pi003 (WW domain-containing protein C11B10.08) in Schizosaccharomyces pombe

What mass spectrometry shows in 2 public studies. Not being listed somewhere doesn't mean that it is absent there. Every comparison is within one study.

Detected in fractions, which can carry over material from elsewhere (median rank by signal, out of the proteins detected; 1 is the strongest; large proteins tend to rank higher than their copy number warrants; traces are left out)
- cultured cells, culture medium [rank 610 of 2800 (1 study)]

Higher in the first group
- Schizosaccharomyces pombe whole-cell lysates; phosphate-free medium for 4 h vs before starvation: 1.5×
- Schizosaccharomyces pombe whole-cell lysates; phosphate-free medium for 8 h vs before starvation: 2×
- Schizosaccharomyces pombe whole-cell lysates; phosphate-free medium for 12 h vs before starvation: 2×
- Schizosaccharomyces pombe whole-cell lysates; phosphate-free medium for 24 h vs before starvation: 1.6×

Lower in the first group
- culture medium of Schizosaccharomyces pombe cells grown in defined synthetic medium for 12 h; phosphate starvation for 12 h vs phosphate-replete medium: 2.6× (n=3)